**msiK – Diacetylchitobiose uptake system ATP-binding protein MsiK, Streptomyces coelicolor**

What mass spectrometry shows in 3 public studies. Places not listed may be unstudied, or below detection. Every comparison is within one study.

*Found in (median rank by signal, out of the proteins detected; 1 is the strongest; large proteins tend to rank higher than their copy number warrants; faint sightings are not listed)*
  cultured cells; rank 120 of 2000 (3 studies, 120 to 380)

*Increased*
  M1152 vs M145 at 33 h after inoculation [mycelium of Streptomyces coelicolor M1152 from batch fermentations vs mycelium of Streptomyces coelicolor M145 from batch fermentations]: 1.6× (n=3)

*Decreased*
  41 h vs 29 h after inoculation (after vs before phosphate depletion) [mycelium of Streptomyces coelicolor M145 from batch fermentations]: 1.5× (n=3)
  65 h vs 33 h after inoculation (after vs before phosphate depletion) [mycelium of Streptomyces coelicolor M1152 from batch fermentations]: 2.2× (n=3)
  atrA overexpression vs empty vector, both in scbA deletion strain, 27 h [Streptomyces coelicolor A3(2) scbA deletion strains grown on solid 79NG medium]: 1.8× (n=3)